## PHB4 – Prohibitin-4, mitochondrial, Arabidopsis thaliana [Q9LK25]

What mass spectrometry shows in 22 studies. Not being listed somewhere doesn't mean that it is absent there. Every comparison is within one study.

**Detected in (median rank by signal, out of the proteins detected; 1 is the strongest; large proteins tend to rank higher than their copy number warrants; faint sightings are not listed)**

leaf epidermis  no. 720 of 3700 (1 study)
leaf epidermis (Arabidopsis thaliana with Fusarium graminearum)  no. 930 of 3600 (1 study)
seedling  no. 1200 of 4300 (6 studies, 870 to 3500)
seedling (Arabidopsis thaliana with Actinacidiphila bryophytorum)  no. 880 of 2400 (1 study)
seedling (Arabidopsis thaliana with Actinacidiphila cocklensis)  no. 900 of 2400 (1 study)
cell suspension culture  no. 1500 of 4800 (1 study)
root  no. 1800 of 5700 (6 studies, 1100 to 3900)
shoot  no. 2300 of 5200 (2 studies, 2200 to 2300)
whole plant  no. 3000 of 7700 (2 studies, 2900 to 3200)
seed  no. 3200 of 7800 (1 study)
leaf  no. 2800 of 4300 (1 study)

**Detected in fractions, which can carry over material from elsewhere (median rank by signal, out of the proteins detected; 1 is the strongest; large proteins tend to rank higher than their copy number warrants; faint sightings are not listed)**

pollen, mitochondria  no. 130 of 880 (1 study)
root, plasma membrane  no. 390 of 4800 (1 study)
leaf, cell wall  no. 590 of 2300 (1 study)

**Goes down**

heterozygous uS10c deletion vs wild type — 3-day-old Arabidopsis thaliana seedlings — 4x (n=3)
150 mM NaCl for 2 days vs untreated, in Col-0 — seedlings of Arabidopsis thaliana Col-0 — 1.7x (n=3)
nitrogen starvation vs control with nitrogen, in atg5 knockout — Arabidopsis thaliana plants — 3x (n=4)
nitrogen starvation vs control with nitrogen, in atg7 knockout — Arabidopsis thaliana plants — 1.6x (n=4)
nitrogen starvation vs control with nitrogen, in atg8 nine-gene mutant — Arabidopsis thaliana plants — 1.6x (n=4)

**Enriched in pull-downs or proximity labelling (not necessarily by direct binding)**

MTF BirA mitochondrial pull-down vs wild-type control pull-down — streptavidin pull-downs of mitochondria from Arabidopsis thaliana root cell cultures — 2.2x (n=3)